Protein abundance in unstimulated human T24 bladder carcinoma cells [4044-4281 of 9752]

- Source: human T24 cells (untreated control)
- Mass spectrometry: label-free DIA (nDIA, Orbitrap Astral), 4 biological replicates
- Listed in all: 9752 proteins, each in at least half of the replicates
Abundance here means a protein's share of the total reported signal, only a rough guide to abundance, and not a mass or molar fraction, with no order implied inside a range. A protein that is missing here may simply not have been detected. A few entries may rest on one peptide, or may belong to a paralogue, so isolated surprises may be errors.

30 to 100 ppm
- AGGF1 [Q8N302]
- ANAPC2 [Q9UJX6]
- CARMIL1 [Q5VZK9]
- CCDC66 [A2RUB6]
- GTF2H4 [Q92759]
- KAT7 [O95251]
- MYCBP2 [O75592]
- PDPK2P [Q6A1A2]
- POGLUT1 [Q8NBL1]
- RIPOR1 [Q6ZS17]
- SELENOH [Q8IZQ5]
- STRBP [Q96SI9]

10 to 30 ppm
- ABCC4 [O15439]
- ACAD8 [Q9UKU7]
- ADAM17 [P78536]
- ADD2 [P35612]
- AGO2 [Q9UKV8]
- AGR2 [O95994]
- AKAP9 [Q99996]
- ALDH3B1 [P43353]
- ALG6 [Q9Y672]
- ANAPC5 [Q9UJX4]
- ANXA10 [Q9UJ72]
- AP1S3 [Q96PC3]
- APOBEC3F [Q8IUX4]
- ARAP3 [Q8WWN8]
- ARHGAP35 [Q9NRY4]
- ARHGAP5 [Q13017]
- ARHGEF18 [A0A590UK10]
- ARID2 [Q68CP9]
- ASPSCR1 [Q9BZE9]
- ATAD2B [Q9ULI0]
- ATP11C [Q8NB49]
- ATP2B4 [P23634]
- ATP2C1 [P98194]
- ATP5IF1 [Q9UII2]
- ATP5MC2 [Q06055]
- ATP7A [Q04656]
- B3GAT3 [O94766]
- BCAR3 [O75815]
- BET1L [Q9NYM9]
- BOD1L1 [Q8NFC6]
- BORCS5 [Q969J3]
- BPTF [Q12830]
- BRAT1 [Q6PJG6]
- C1orf52 [Q8N6N3]
- CAPN5 [O15484]
- CBLL1 [Q75N03]
- CBX8 [Q9HC52]
- CC2D1B [Q5T0F9]
- CDK8 [P49336]
- CDKAL1 [Q5VV42]
- CENPC [Q03188]
- CFAP298 [P57076]
- CHCHD5 [Q9BSY4]
- CHMP2A [O43633]
- CKAP2 [Q8WWK9]
- CLU [P10909]
- CNPY4 [Q8N129]
- COA7 [Q96BR5]
- COL6A2 [P12110]
- COL8A1 [P27658]
- CORO2A [Q92828]
- COX7A2L [O14548]
- CRBN [Q96SW2]
- CUL7 [Q14999]
- CWC27 [Q6UX04]
- CYP20A1 [Q6UW02]
- CYSTM1 [Q9H1C7]
- DCBLD2 [Q96PD2]
- DCTN6 [O00399]
- DNAJB12 [Q9NXW2]
- DNTTIP1 [Q9H147]
- DPH1 [Q9BZG8]
- EGLN1 [Q9GZT9]
- EHBP1 [Q8NDI1]
- EOGT [Q5NDL2]
- EPB41 [P11171]
- ERAL1 [O75616]
- ERI3 [O43414]
- ETFDH [Q16134]
- FDFT1 [P37268]
- FGFBP1 [Q14512]
- FKBP5 [Q13451]
- FNBP4 [Q8N3X1]
- FOXF2 [Q12947]
- FSD1 [Q9BTV5]
- GAA [P10253]
- GATD1 [Q8NB37]
- GGCX [P38435]
- GINS1 [Q14691]
- GON7 [Q9BXV9]
- GTF2E1 [P29083]
- GTPBP10 [A4D1E9]
- GTPBP6 [O43824]
- HERC2 [O95714]
- HLA-C [P10321]
- HMG20A [Q9NP66]
- HS3ST3B1 [Q9Y662]
- HTRA1 [Q92743]
- HYI [Q5T013]
- ID1 [P41134]
- INTS4 [Q96HW7]
- INTS6 [Q9UL03]
- INTS8 [Q75QN2]
- INTS9 [Q9NV88]
- KCTD12 [Q96CX2]
- KIAA0319L [Q8IZA0]
- KIAA1143 [Q96AT1]
- KIAA1217 [Q5T5P2]
- KMT2A [Q03164]
- KNOP1 [Q1ED39]
- KRI1 [Q8N9T8]
- L1RE1 [Q9UN81]
- M6PR [P20645]
- MAL2 [Q969L2]
- MAN1B1 [Q9UKM7]
- MAOA [P21397]
- MAX [P61244]
- MCAT [Q8IVS2]
- MED22 [Q15528]
- MED25 [Q71SY5]
- METTL16 [Q86W50]
- MICAL3 [Q7RTP6]
- MKKS [Q9HB66]
- MMP24OS [A0A0U1RRL7]
- MPHOSPH8 [Q99549]
- MPZL1 [O95297]
- MRM1 [Q6IN84]
- MRPS18B [Q9Y676]
- MRTFB [Q9ULH7]
- MT-CO1 [P00395]
- MTFP1 [Q9UDX5]
- MTM1 [Q13496]
- MTMR1 [Q13613]
- MTX1 [Q13505]
- MVB12A [Q96EY5]
- MYO9B [Q13459]
- NCOR2 [Q9Y618]
- NDUFB5 [O43674]
- NDUFB6 [O95139]
- NDUFS6 [O75380]
- NEXN [Q0ZGT2]
- NFYB [P25208]
- NPC1 [O15118]
- NRP1 [O14786]
- NSMCE1 [Q8WV22]
- NSMCE3 [Q96MG7]
- NUDT2 [P50583]
- NUDT3 [O95989]
- ORC3 [Q9UBD5]
- OS9 [Q13438]
- PCF11 [O94913]
- PDF [Q9HBH1]
- PGM2L1 [Q6PCE3]
- PIP4K2B [P78356]
- PLEKHM2 [Q8IWE5]
- PLEKHO2 [Q8TD55]
- PNKP [Q96T60]
- POLA2 [Q14181]
- POMP [Q9Y244]
- POP7 [O75817]
- PREB [Q9HCU5]
- PRKCD [Q05655]
- PRXL2B [Q8TBF2]
- PTDSS2 [Q9BVG9]
- PTPRC [P08575]
- PTPRD [P23468]
- PTRH1 [Q86Y79]
- PUM2 [Q8TB72]
- PVR [P15151]
- RAB5IF [Q9BUV8]
- RABEP1 [Q15276]
- RABGEF1 [Q9UJ41]
- RALGAPB [Q86X10]
- RANBP9 [Q96S59]
- RBKS [Q9H477]
- RBM33 [Q96EV2]
- REXO4 [Q9GZR2]
- RRP7A [Q9Y3A4]
- RRP8 [O43159]
- RSRC2 [Q7L4I2]
- RUFY2 [Q8WXA3]
- RWDD4 [Q6NW29]
- S100P [P25815]
- SAMD1 [Q6SPF0]
- SDAD1 [Q9NVU7]
- SDF2L1 [Q9HCN8]
- SDF4 [Q9BRK5]
- SDHD [O14521]
- SELENOO [Q9BVL4]
- SEMA4C [Q9C0C4]
- SENP3 [Q9H4L4]
- SH3BGRL2 [Q9UJC5]
- SLC12A7 [Q9Y666]
- SLC27A1 [Q6PCB7]
- SLC49A4 [Q96SL1]
- SMAD2 [Q15796]
- SMARCD1 [Q96GM5]
- SMPD4 [Q9NXE4]
- SPAG5 [Q96R06]
- SPECC1L [Q69YQ0]
- SPG21 [Q9NZD8]
- SPPL2A [Q8TCT8]
- SRBD1 [Q8N5C6]
- SREK1 [Q8WXA9]
- STAG1 [Q8WVM7]
- STAG3 [Q9UJ98]
- STAT5B [P51692]
- SUDS3 [Q9H7L9]
- SUGP1 [Q8IWZ8]
- SUGP2 [Q8IX01]
- SYNE3 [Q6ZMZ3]
- TACC3 [Q9Y6A5]
- TBC1D1 [Q86TI0]
- TBC1D17 [Q9HA65]
- TFPI [P10646]
- TGIF2LX [Q8IUE1]
- TIMM10 [P62072]
- TIMM21 [Q9BVV7]
- TIMP1 [P01033]
- TMEM201 [Q5SNT2]
- TOX4 [O94842]
- TRMT1L [Q7Z2T5]
- TTI1 [O43156]
- TTK [P33981]
- UBP1 [Q9NZI7]
- UBR1 [Q8IWV7]
- UFSP2 [Q9NUQ7]
- UTP11 [Q9Y3A2]
- VAMP2 [P63027]
- VPS37A [Q8NEZ2]
- WDR6 [Q9NNW5]
- WTAP [Q15007]
- ZC3H13 [Q5T200]
- ZGPAT [Q8N5A5]
- ZMAT2 [Q96NC0]
- ZNG1A [Q9BRT8]